**Effect of the ALDH inhibitor DEAB on aldehyde dehydrogenase probe labeling in human A549 cells**

A549 lung cancer cells were pre-treated with diethylaminobenzaldehyde (DEAB), a broad ALDH inhibitor, before the retinal-mimicking probe STA-181 was added. Probe-labeled proteins were biotinylated by click chemistry, enriched on avidin and quantified by label-free mass spectrometry. These samples were compared with cells given the probe alone. Targets whose active sites are occupied by DEAB should capture less probe.

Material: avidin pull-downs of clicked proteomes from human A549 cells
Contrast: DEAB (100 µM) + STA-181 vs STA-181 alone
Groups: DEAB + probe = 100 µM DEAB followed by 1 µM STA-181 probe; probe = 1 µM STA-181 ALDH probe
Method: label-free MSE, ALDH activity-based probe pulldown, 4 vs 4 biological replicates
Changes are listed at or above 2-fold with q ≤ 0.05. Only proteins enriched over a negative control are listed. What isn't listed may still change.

Of 215 proteins tested, none was higher and 1 lower in “DEAB + probe” than in “probe”.

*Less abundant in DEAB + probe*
ALDH2 (Aldehyde dehydrogenase, mitochondrial)  6.1x, 4/4 agree, q=5e-06

Mitochondrial ALDH2 lost probe labeling clearly. ALDH3A2 and ALDH1A1 were not reduced past the threshold.